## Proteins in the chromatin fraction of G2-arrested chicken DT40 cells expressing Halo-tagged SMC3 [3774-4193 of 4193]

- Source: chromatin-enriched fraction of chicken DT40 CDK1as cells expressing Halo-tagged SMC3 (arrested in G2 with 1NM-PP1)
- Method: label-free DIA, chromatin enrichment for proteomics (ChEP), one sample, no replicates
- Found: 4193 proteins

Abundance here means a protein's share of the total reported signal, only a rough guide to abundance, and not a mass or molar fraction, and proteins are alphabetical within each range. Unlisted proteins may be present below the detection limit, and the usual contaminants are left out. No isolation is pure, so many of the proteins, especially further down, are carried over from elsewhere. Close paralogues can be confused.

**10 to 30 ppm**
gene	protein
A0A8V0Y8A5	F-box and leucine rich repeat protein 17
A0A8V1AF36	DNA repair protein SWI5 homolog
ABCC4	ATP binding cassette subfamily C member 4
ACAD8	Acyl-CoA dehydrogenase family member 8
ADARB1	Adenosine deaminase, RNA specific B1
AIFM1	Apoptosis inducing factor, mitochondria associated 1
ALG12	Mannosyltransferase
ANKRD39	Ankyrin repeat domain 39
AP1S2	Adaptor related protein complex 1 sigma 2 subunit
APRT	adenine phosphoribosyltransferase
ARL6IP4	ADP-ribosylation factor-like protein 6-interacting protein 4
BLMH	Bleomycin hydrolase
BLOC1S4	Biogenesis of lysosomal organelles complex 1 subunit 4
C23H1ORF109	Chromosome 1 open reading frame 109
CNOT7	CCR4-NOT transcription complex subunit 7
CNTNAP1	Contactin associated protein 1
COL4A2	Collagen type IV alpha 2 chain
CRY1	Cryptochrome-1
CUL9	RBR-type E3 ubiquitin transferase
CYP20A1	Cytochrome P450 family 20 subfamily A member 1
DAD1	Dolichyl-diphosphooligosaccharide--protein glycosyltransferase subunit DAD1
DAP	Death associated protein
DBI	Acyl-CoA-binding protein
DEDD	DED domain-containing protein
DLST	Dihydrolipoyllysine-residue succinyltransferase component of 2-oxoglutarate dehydrogenase complex, mitochondrial
DPH2	2-(3-amino-3-carboxypropyl)histidine synthase subunit 2
ERCC5	ERCC excision repair 5, endonuclease
ESPL1	separase
FAM206A	Protein Abitram
FANCL	Fanconi anemia complementation group L
FBXO11	F-box protein 11
GALM	Aldose 1-epimerase
GEMIN7	SUZ-C domain-containing protein
GGCT	gamma-glutamylcyclotransferase
GPD1L	Glycerol-3-phosphate dehydrogenase
GTF2A2	Transcription initiation factor IIA subunit 2
GTPBP1	GTP-binding protein 1
IARS2	Isoleucine--tRNA ligase, mitochondrial
IFT80	Intraflagellar transport 80
IMPACT	Impact RWD domain protein
IPP	Intracisternal A particle-promoted polypeptide
JAGN1	Protein jagunal homolog 1
JUND	Transcription factor JunD
KCTD12B	BTB domain-containing protein
KDM1B	KDM1B demethylase
KLHL24	Kelch like family member 24
LRRC57	Leucine rich repeat containing 57
MAST3	non-specific serine/threonine protein kinase
MAT1A	S-adenosylmethionine synthase
MMAA	Metabolism of cobalamin associated A
MRPL21	Mitochondrial ribosomal protein L21
MRPL22	Large ribosomal subunit protein uL22m
MRPS12	Mitochondrial ribosomal protein S12
MRPS17	Mitochondrial ribosomal protein S17
MRPS22	Mitochondrial ribosomal protein S22
MYNN	Myoneurin
NEDD9	Neural precursor cell expressed, developmentally down-regulated 9
NEK7	NEK6-subfamily protein kinase
NR2F6	Nuclear receptor subfamily 2 group F member 6
NTPCR	Nucleoside-triphosphatase, cancer-related
NUDT12	NAD-capped RNA hydrolase NUDT12
PBX4	PBX homeobox 4
PM20D2	Peptidase M20 domain-containing protein 2
PTPRF	protein-tyrosine-phosphatase
RGS14	Regulator of G protein signaling 14
RPS6KB2	Ribosomal protein S6 kinase B2
RXRG	Retinoic acid receptor RXR-gamma
SEC62	Translocation protein SEC62
SH3KBP1	SH3 domain containing kinase binding protein 1
SSH1	protein-serine/threonine phosphatase
SSR3	Translocon-associated protein subunit gamma
STN1	CST complex subunit STN1
TAF1A	TATA-box binding protein associated factor, RNA polymerase I subunit A
TAF4B	TATA-box binding protein associated factor 4b
TELO2	Telomere length regulation protein TEL2 homolog
TMEM33	Transmembrane protein 33
TPD52	Mitochondrial ribosomal protein S28
TRAF4	TNF receptor associated factor 4
TRAPPC10	Trafficking protein particle complex subunit 10
TRIP4	Thyroid hormone receptor interactor 4
TRMT12	tRNA wybutosine-synthesizing protein 2 homolog
UBA5	Ubiquitin-like modifier-activating enzyme 5
UBLCP1	Ubiquitin-like domain-containing CTD phosphatase 1
UBP1	Upstream binding protein 1
VPS53	Vacuolar protein sorting-associated protein 53 homolog
WASF2	Wiskott-Aldrich syndrome protein family member
YARS	Tyrosine--tRNA ligase
YPEL5	Protein yippee-like
ZBED4	Zinc finger BED-type containing 4
ZCCHC10	Zinc finger CCHC-type containing 10
ZCCHC4	Zinc finger CCHC-type containing 4
ZFP64	ZFP64 zinc finger protein

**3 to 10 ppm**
symbol	description
A0A8V0X4V2	Translation elongation factor IF5A C-terminal domain-containing protein
A0A8V0X4X8	Chromo domain-containing protein
A0A8V0XVS8	Amine oxidase domain-containing protein
A0A8V0XW22	Methyltransferase type 11 domain-containing protein
A0A8V0XYS0	Reverse transcriptase domain-containing protein
A0A8V0YNQ4	Copper transport protein ATOX1
A0A8V0ZIN8	Coenzyme A synthase
A0A8V0ZRL8	J domain-containing protein
A0A8V1A352	Uncharacterized protein
A0A8V1A872	Zinc finger protein 777
A0A8V1ANK8	Esterase OVCA2
ACAA2	Acetyl-CoA acyltransferase 2
ACAC	Acetyl-CoA carboxylase
ACADSB	Short/branched chain specific acyl-CoA dehydrogenase, mitochondrial
ACOT13	Acyl-CoA thioesterase 13
ADAM10	Disintegrin and metalloproteinase domain-containing protein 10
ADPRM	Manganese-dependent ADP-ribose/CDP-alcohol diphosphatase
AGK	Acylglycerol kinase, mitochondrial
AHCYL2	Adenosylhomocysteinase like 2
AKAP10	A-kinase anchoring protein 10
ALG9	Mannosyltransferase
ALKBH1	AlkB homolog 1, histone H2A dioxygenase
ALKBH5	RNA demethylase ALKBH5
ALPL	Alkaline phosphatase
ANGEL2	Angel homolog 2
ANKRD28	Ankyrin repeat domain 28
AP3S1	Adaptor related protein complex 3 sigma 1 subunit
APPBP2	Amyloid beta protein binding protein 2
ARF6	ADP-ribosylation factor 6
ARL1	ADP ribosylation factor like GTPase 1
ATAD1	Outer mitochondrial transmembrane helix translocase
ATF1	Activating transcription factor 1
ATF6B	Activating transcription factor 6
ATG101	Autophagy-related protein 101
ATG2A	Autophagy related 2B
ATP23	Mitochondrial inner membrane protease ATP23
AVL9	AVL9 cell migration associated
BCL7B	BAF chromatin remodeling complex subunit BCL7B
BCORL1	BCL6 corepressor like 1
BIN3	Bridging integrator 3
BRAP	BRCA1 associated protein
BTD	Biotinidase
C11orf58	Small acidic protein
C14orf159	D-glutamate cyclase
C18orf32	CR032 protein
C1orf50	Chromosome 1 open reading frame 50
C2orf49	Ashwin
CAMSAP2	Calmodulin regulated spectrin associated protein family member 2
CASP9	Caspase 9
CCDC58	Protein MIX23
CCDC66	Coiled-coil domain containing 66
CCNC	Cyclin-C
CCNDBP1	Cyclin D1 binding protein 1
CD44	CD44 antigen
CD47	Leukocyte surface antigen CD47
CD72	CD72 molecule
CDC16	Cell division cycle 16
CDC26	Anaphase-promoting complex subunit CDC26
CDH23	Cadherin related 23
CDK19	cyclin-dependent kinase
CEP83	Centrosomal protein 83
CETN3	Centrin 3
CFL2	Cofilin-2
CHCHD10	Coiled-coil-helix-coiled-coil-helix domain containing 10
COMMD10	COMM domain containing 10
COTL1	Coactosin like F-actin binding protein 1
CPOX	coproporphyrinogen oxidase
CRACD	Capping protein inhibiting regulator of actin dynamics
CRY2	Cryptochrome circadian regulator 2
CTNNB1	Catenin beta-1
CTSZ	cathepsin X
CYBA	Cytochrome b-245 light chain
DCP1A	5'-(N(7)-methylguanosine 5'-triphospho)-[mRNA] hydrolase
DDIT4	DNA damage-inducible transcript 4 protein
DEPDC1	DEP domain containing 1
DEPDC5	DEP domain containing 5, GATOR1 subcomplex subunit
DERL2	Derlin
DLGAP4	DLG associated protein 4
DPH1	2-(3-amino-3-carboxypropyl)histidine synthase subunit 1
DPH7	methylated diphthine methylhydrolase
DPP9	Dipeptidyl peptidase 9
DSCR3	VPS26 endosomal protein sorting factor C
DTD1	D-aminoacyl-tRNA deacylase
E2F2	E2F transcription factor 2
E2F3	E2F transcription factor 3
E2F5	E2F transcription factor 5
E2F6	E2F transcription factor 6
EAPP	E2F associated phosphoprotein
ECH1	Enoyl-CoA hydratase 1
ECI1	Enoyl-CoA delta isomerase 1
EME1	Essential meiotic structure-specific endonuclease 1
ENDOG	Endonuclease
ERO1A	ERO1-like protein alpha
ERP29	Endoplasmic reticulum protein 29
F8A3	Factor VIII intron 22 protein
FAAHL	Amidase domain-containing protein
FAM117B	Family with sequence similarity 117 member B
FANCF	FA complementation group F
FANCM	Fanconi anemia group M protein
FBXO18	DNA 3'-5' helicase
FBXO5	F-box protein 5
FDXR	NADPH:adrenodoxin oxidoreductase, mitochondrial
FER1L6	Fer-1 like family member 6
FHIT	Bis(5'-adenosyl)-triphosphatase
FMC1	Protein FMC1 homolog
FNTA	Protein farnesyltransferase/geranylgeranyltransferase type-1 subunit alpha
FNTB	Protein farnesyltransferase subunit beta
FOXO1	Forkhead box O1
FPGT	Fucose-1-phosphate guanylyltransferase
G2E3	G2/M-phase specific E3 ubiquitin protein ligase
Galphai3	Guanine nucleotide-binding protein G(i) subunit alpha-3
GCDH	Glutaryl-CoA dehydrogenase, mitochondrial
GLT8D1	Glycosyltransferase 8 domain-containing protein 1
GOLPH3	Uncharacterized protein
GORAB	RAB6-interacting golgin
GPAT3	Glycerol-3-phosphate acyltransferase 3
GTF2H5	General transcription factor IIH subunit 5
H2AFZ	Histone H2A.Z
HARBI1	Putative nuclease HARBI1
HAX1	HCLS1 associated protein X-1
HDHD3	Delta-aminolevulinic acid dehydratase
HHEX	Hematopoietically-expressed homeobox protein HHEX
HIBCH	3-hydroxyisobutyryl-CoA hydrolase, mitochondrial
HIGD1C	HIG1 hypoxia inducible domain family member 1C
HINFP	Histone H4 transcription factor
HMGCL	Hydroxymethylglutaryl-CoA lyase, mitochondrial
HMGXB3	HMG-box containing 3
HPDL	4-hydroxyphenylpyruvate dioxygenase
HSCB	HscB mitochondrial iron-sulfur cluster cochaperone
IAH1	Isoamyl acetate-hydrolyzing esterase 1 homolog
IFFO1	Intermediate filament family orphan 1
ILVBL	2-hydroxyacyl-CoA lyase 2
ITSN2	Intersectin 2
KCTD20	Potassium channel tetramerization domain containing 20
KIF6	Kinesin-like protein
KIFAP3	Kinesin associated protein 3
KLF8	KLF transcription factor 8
KLHDC2	Kelch domain containing 2
KLHL18	Kelch like family member 18
KPTN	KICSTOR complex protein kaptin
LOC100859602	SWIM-type domain-containing protein
LOC101748987	FCH and mu domain containing endocytic adaptor 1
LOC107050964	Ferredoxin-2, mitochondrial
LOC107051537	Retinoic acid receptor gamma
LOC121108155	RUS family member 1
LOC121108947	medium-chain acyl-CoA dehydrogenase
LOC415780	TAFH domain-containing protein
LONRF2	LON peptidase N-terminal domain and ring finger 2
LRRC28	Leucine rich repeat containing 28
LSM10	LSM10, U7 small nuclear RNA associated
MAP3K3	mitogen-activated protein kinase kinase kinase
MED10	Mediator of RNA polymerase II transcription subunit 10
METTL10	EEF1A lysine methyltransferase 2
METTL2	tRNA N(3)-cytidine methyltransferase METTL2
MICAL1	F-actin monooxygenase
MICAL3	F-actin monooxygenase
MIPEP	Mitochondrial intermediate peptidase
MKRN2	E3 ubiquitin-protein ligase makorin-2
MLST8	Target of rapamycin complex subunit lst8
MRM3	RNA 2-O ribose methyltransferase substrate binding domain-containing protein
MRNIP	MRN complex interacting protein
MRPL1	Mitochondrial ribosomal protein L1
MRPL12	Mitochondrial ribosomal protein L12
MRPL15	Large ribosomal subunit protein uL15m
MRPL19	Large ribosomal subunit protein bL19m
MRPL24	Large ribosomal subunit protein uL24m
MRPL46	Large ribosomal subunit protein mL46
MRPL47	Large ribosomal subunit protein uL29m
MRPL49	Large ribosomal subunit protein mL49
MRPL51	Large ribosomal subunit protein mL51
MRPL58	Large ribosomal subunit protein mL62
MRPS14	Mitochondrial ribosomal protein S14
MRPS21	Mitochondrial ribosomal protein S21
MRPS31	Small ribosomal subunit protein mS31
MT-CO2	Cytochrome c oxidase subunit 2
NAT9	N-acetyltransferase 9 (putative)
NDUFA8	NADH dehydrogenase [ubiquinone] 1 alpha subcomplex subunit 8
NDUFS5	NADH dehydrogenase [ubiquinone] iron-sulfur protein 5
NEDD4	HECT-type E3 ubiquitin transferase
NEUROD6	Neurogenic differentiation factor
NF2	Neurofibromin 2
NFKB1	Nuclear factor NF-kappa-B p105 subunit
NFYA	Nuclear transcription factor Y subunit
NR1H3	Nuclear receptor subfamily 1 group H member 3
OGFR	Opioid growth factor receptor
OSBPL10	Oxysterol-binding protein
OSBPL2	Oxysterol-binding protein
OSTM1	Osteopetrosis associated transmembrane protein 1
PACSIN2	Protein kinase C and casein kinase substrate in neurons protein 2
PAOX	Polyamine oxidase
PARD6B	PAR6B
PDPR	Pyruvate dehydrogenase phosphatase regulatory subunit
PDRG1	p53 and DNA damage-regulated protein 1
PECR	Peroxisomal trans-2-enoyl-CoA reductase
PI4K2A	Phosphatidylinositol 4-kinase type 2
PIF1	ATP-dependent DNA helicase PIF1
PIK3C3	Phosphatidylinositol 3-kinase catalytic subunit type 3
PIK3R6	Phosphoinositide-3-kinase regulatory subunit 6
PMPCA	Peptidase, mitochondrial processing alpha subunit
PNPT1	polyribonucleotide nucleotidyltransferase
POLR1D	RNA polymerase I and III subunit D
POP4	Ribonuclease P protein subunit p29
PPFIA2	PTPRF interacting protein alpha 2
PPIF	Peptidyl-prolyl cis-trans isomerase
PPM1L	Protein phosphatase, Mg2+/Mn2+ dependent 1L
PPP1R2	Protein phosphatase 1 regulatory inhibitor subunit 2
PPP1R3D	Protein phosphatase 1 regulatory subunit 3D
PPP2R3C	Serine/threonine-protein phosphatase 2A regulatory subunit B'' subunit gamma
PROSC	Pyridoxal phosphate homeostasis protein
PSMG4	Proteasome assembly chaperone 4
PTCD3	Small ribosomal subunit protein mS39
PTPN7	protein-tyrosine-phosphatase
PTPRU	Receptor-type tyrosine-protein phosphatase U
PYCRL	Pyrroline-5-carboxylate reductase
QRSL1	Glutamyl-tRNA(Gln) amidotransferase subunit A, mitochondrial
QSER1	Glutamine and serine rich 1
RAB14	Ras-related protein Rab-14
RAB24	RAB24, member RAS onco family
RAB39B	RAB39B, member RAS oncogene family
RAD51AP1	RAD51 associated protein 1
RALA	RAS like proto-oncogene A
RAPGEF1	Rap guanine nucleotide exchange factor 1
RARA	Retinoic acid receptor alpha
RB1	Retinoblastoma-associated protein
RCN2	Reticulocalbin 2
RGP1	RGP1 homolog, RAB6A GEF complex partner 1
RLTPR	Capping protein regulator and myosin 1 linker 2
RMI2	RecQ-mediated genome instability protein 2
RPGRIP1L	RPGRIP1 like
RRAS	Related RAS viral (r-ras) onco homolog
SARS2	serine--tRNA ligase
SEC22A	SEC22 homolog A, vesicle trafficking protein
SFR1	Swi5-dependent recombination DNA repair protein 1 homolog
SMAP	Small acidic protein
SNAPC3	snRNA-activating protein complex subunit 3
SNAPC4	Small nuclear RNA activating complex polypeptide 4
SNTB2	Syntrophin beta 2
SNX20	Sorting nexin 20
SPATA5L1	Spermatogenesis associated 5 like 1
SQRDL	Sulfide quinone reductase-like (yeast)
SRXN1	sulfiredoxin
STAT1	Signal transducer and activator of transcription
STK38L	Serine/threonine kinase 38 like
STOML2	Stomatin like 2
SUFU	Suppressor of fused homolog
SYNGR3	Synaptogyrin
TAF13	Transcription initiation factor TFIID subunit 13
TBC1D13	TBC1 domain family member 13
TBC1D7	TBC1 domain family member 7
TBCCD1	TBCC domain-containing protein 1
TBRG4	FAST kinase domain-containing protein 4
TEN1	TEN1 CST complex subunit
TFDP2	Transcription factor Dp-2
TIMM10B	Mitochondrial import inner membrane translocase subunit
TIMM17B	Translocase of inner mitochondrial membrane 17 homolog B (yeast)
TIPRL	TIP41-like protein
TKFC	Triokinase/FMN cyclase
TMEM11	Transmembrane protein 11, mitochondrial
TMEM120A	Ion channel TACAN
TRAPPC11	Trafficking protein particle complex subunit 11
TRAPPC2L	Trafficking protein particle complex subunit 2-like protein
TRAPPC6A	Trafficking protein particle complex 6A
TRIT1	tRNA isopentenyltransferase 1
TRMT13	tRNA:m(4)X modification enzyme TRM13
TRMT44	tRNA (uracil-O(2)-)-methyltransferase
TST	Thiosulfate sulfurtransferase
TSTA3	GDP-L-fucose synthase
TXNDC15	Thioredoxin domain containing 15
UBE2R2	Ubiquitin conjugating enzyme E2 R2
UBQLN1	Ubiquilin 1
UNC119	Protein unc-119 homolog A
USP37	Ubiquitin carboxyl-terminal hydrolase
USP38	Ubiquitin specific peptidase 38
UVRAG	UV radiation resistance associated
UVSSA	UV-stimulated scaffold protein A
VPS50	Syndetin
WDR11	WD repeat domain 11
WDR45B	WD repeat domain phosphoinositide-interacting protein 3
WDSUB1	WD repeat, SAM and U-box domain-containing protein 1
WWOX	WW domain-containing oxidoreductase
XIRP1	Xin actin binding repeat containing 1
XNDC1N	DNA-repair protein Xrcc1 N-terminal domain-containing protein
ZBTB43	Zinc finger and BTB domain containing 43
ZBTB5	Zinc finger and BTB domain containing 5
ZC3H15	Zinc finger CCCH domain-containing protein 15
ZDHHC6	Palmitoyltransferase
ZFP511	Zinc finger protein 511
ZNF236	Zinc finger protein 236
ZSWIM1	Zinc finger SWIM-type containing 1

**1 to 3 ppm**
gene_name	name
AMER1	APC membrane recruitment protein 1
ANKRD13D	Ankyrin repeat domain 13D
AUP1	Lipid droplet-regulating VLDL assembly factor AUP1
C5orf51	F-box protein 4
CCNF	Cyclin-F
CRBN	Protein cereblon
CTIF	Cap binding complex dependent translation initiation factor
DALRD3	DALR anticodon binding domain containing 3
DCTD	dCMP deaminase
DHDDS	Alkyl transferase
EIF1B	Eukaryotic translation initiation factor 1B
ENPEP	Aminopeptidase
GBA2	Non-lysosomal glucosylceramidase
GLTP	Glycolipid transfer protein
HACL1	2-hydroxyacyl-CoA lyase 1
LOC107056801	Guanosine-3',5'-bis(diphosphate) 3'-pyrophosphohydrolase MESH1
MAN1A2	alpha-1,2-Mannosidase
MAP2K5	mitogen-activated protein kinase kinase
MAPKAP1	Target of rapamycin complex 2 subunit MAPKAP1
MRPL55	39S ribosomal protein L55, mitochondrial
NSUN4	5-methylcytosine rRNA methyltransferase NSUN4
NUAK1	non-specific serine/threonine protein kinase
PBX3	PBX homeobox 3
RINT1	RAD50 interactor 1
RNF4	RING-type E3 ubiquitin transferase
SLC25A39	Probable mitochondrial glutathione transporter SLC25A39
SPSB3	SPRY domain-containing SOCS box protein 3
THADA	tRNA (32-2'-O)-methyltransferase regulator THADA
TOR2A	Torsin
USP42	Ubiquitin specific peptidase 42
VPS29L	Vacuolar protein sorting-associated protein 29

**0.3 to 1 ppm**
gene_or_accession	protein
A0A8V0X900	Ribonuclease H
CERS5	Ceramide synthase 5
MAST2	non-specific serine/threonine protein kinase
NBEAL1	Neurobeachin like 1
NF1	Neurofibromin 1
OXA1L	Membrane insertase YidC/Oxa/ALB C-terminal domain-containing protein
PDE6C	Cone cGMP-specific 3',5'-cyclic phosphodiesterase subunit alpha'
PLEKHM2	UbiA prenyltransferase domain-containing protein 1